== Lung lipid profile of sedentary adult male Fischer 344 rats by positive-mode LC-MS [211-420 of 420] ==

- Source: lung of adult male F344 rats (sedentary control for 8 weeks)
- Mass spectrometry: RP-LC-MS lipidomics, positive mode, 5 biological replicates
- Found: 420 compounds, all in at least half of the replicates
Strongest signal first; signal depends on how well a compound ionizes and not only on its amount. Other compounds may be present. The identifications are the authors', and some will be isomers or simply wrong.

rank,name
211,TG 51:4
212,PE O-18:2_18:1
213,DG 16:0_16:0
214,TG 58:10
215,SM 33:1;O2
216,Cer 18:0;O2/24:0
217,DG 16:0_20:4
218,PC 37:6
219,PC 37:3
220,Cer 42:3;O2
221,HexCer 18:1;O2/24:0
222,PE 36:5
223,TG 55:5
224,PC O-36:1
225,PE O-16:1_20:3
226,TG 58:2
227,TG 60:4
228,PC 38:7
229,TG 56:1
230,PS 38:3
231,PC 35:0
232,PC 39:5
233,CAR 20:4
234,SM 43:1;O2
235,TG 60:3
236,PC O-36:2
237,TG 17:1_18:2_18:2
238,CAR 5:0
239,PC 42:2
240,PE O-38:5
241,PC 42:6
242,CAR 14:0
243,PG 38:5
244,PG 30:0
245,TG 38:2
246,SM 44:3;O2
247,PC 42:8
248,TG 54:8
249,LPC 17:0
250,Cer 18:2;O2/22:0
251,CAR 12:0
252,Cer 18:1;O2/18:0
253,PC 37:1
254,SM 44:2;O2
255,Coenzyme Q9
256,CAR 4:0;OH
257,TG 51:0
258,PC 36:6
259,PC O-36:0
260,PC 38:0
261,PI 18:1_20:4
262,LPC 19:0
263,SM 43:2;O2
264,PC 42:9
265,Cer 18:1;O2/23:0
266,PE O-40:4
267,TG 16:0_16:0_17:0 or TG 15:0_16:0_18:0 or TG 14:0_16:0_19:0
268,DG 18:0_18:1
269,PC O-31:0
270,PC 35:3
271,PC 42:3
272,PC 33:3
273,PG 16:0_22:6
274,PA 34:1
275,LPC 24:0
276,CAR 18:2
277,TG 52:6
278,PC O-33:0
279,DG 18:2_18:2
280,LPE 18:0
281,NAE 15:0
282,TG 49:3
283,TG 4:0_18:1_18:2
284,TG 55:6
285,CAR 6:0
286,TG 50:5
287,PC O-37:5
288,TG 4:0_16:0_18:1
289,TG 56:9
290,NAE 22:0
291,PC 44:5
292,PC 39:6
293,PE O-18:1/20:1
294,PC 42:1
295,SM 39:2;O2
296,HexCer 18:1;O2/22:0
297,PE O-18:1/24:5
298,PC 44:4
299,PC 42:7
300,TG 12:0_18:2_18:2
301,PE O-18:2/20:1
302,CAR 16:1
303,DG 16:0_22:4
304,CAR 14:1
305,DG 16:0_16:1
306,TG 10:0_16:1_18:1
307,TG 10:0_18:1_18:2 or TG 12:0_16:1_18:2
308,TG 4:0_18:1_18:1
309,TG 55:1
310,LPC 15:0
311,SM 44:1;O2
312,PE O-16:1/16:0
313,SM 32:1;O2
314,TG 10:0_16:0_18:1
315,PE O-18:2_22:5
316,HexCer 38:1;O2
317,Cer 18:0;O2/24:1
318,PE 36:4
319,LPC 16:1
320,TG 57:3
321,CE 22:6
322,PG 18:0_20:4
323,Cer 18:0;O2/16:0
324,HexCer 34:1;O2
325,LPC 20:0
326,Cer 18:0;O2/22:0
327,TG 2:0_16:0_18:2
328,LPE 16:0
329,PS 38:5
330,PE O-18:1/16:0
331,PE 40:8
332,PC O-38:3
333,PC 44:8
334,TG 53:6
335,DG 18:2_20:4
336,TG 36:1
337,Cer 18:1;O2/25:0
338,SM 40:0;O3
339,LPC 20:1
340,LPC 22:6
341,CAR 16:3
342,TG 18:1_18:1_18:1
343,LPC 22:0
344,TG 55:7
345,PC 40:0
346,CAR 14:2
347,SM 43:3;O2
348,CAR 24:0
349,CAR 20:1
350,CAR 10:1
351,TG 4:0_18:2_18:2
352,SM 34:0;O3
353,Adenosine
354,TG 2:0_18:1_18:2
355,CE 18:2
356,PI 34:2
357,PS 40:8
358,PI 18:0_22:5
359,Cer 18:0;O3/24:1
360,CAR 8:0
361,CAR 18:0;O
362,PE O-34:1
363,CAR 10:0
364,CAR 21:2
365,TG 57:2
366,PI 36:3
367,PC O-42:6
368,PC O-38:2
369,TG 40:1
370,HexCer 18:1;O2/24:0;O
371,PG 40:7
372,TG 58:11
373,CAR 16:0;OH
374,TG 51:5
375,CAR 24:1
376,CAR 14:1;O
377,SM 38:0;O3
378,CAR 20:2
379,LPC 24:1
380,Cer 18:2;O2/23:0
381,CAR 17:0
382,TG 42:0
383,PC 44:12
384,TG 4:0_16:0_16:0
385,HexCer 36:1;O2
386,PC 44:10
387,DG 18:0_22:6
388,Phenylalanine
389,TG 57:1
390,CAR 18:1;O
391,CE 20:5
392,TG 52:7
393,TG 42:1
394,CoQ10H2
395,TG 4:0_14:0_16:0
396,PC 41:1
397,CAR 22:4
398,CE 18:1
399,TG 49:4
400,PC 46:5
401,TG 10:0_18:2_18:2
402,SM 40:1;O3
403,LPC 26:0
404,PC O-32:2
405,PE O-35:3
406,PC 41:2
407,CAR 19:0
408,PC 37:0
409,TG 2:0_18:2_18:2
410,LPE O-18:2
411,PS 40:7
412,TG 16:0_18:1_18:1
413,PC 41:6
414,LPC 22:1
415,TG 42:3
416,TG 38:0
417,CE 20:2
418,TG 42:5
419,TG 46:1
420,SM 38:4;O2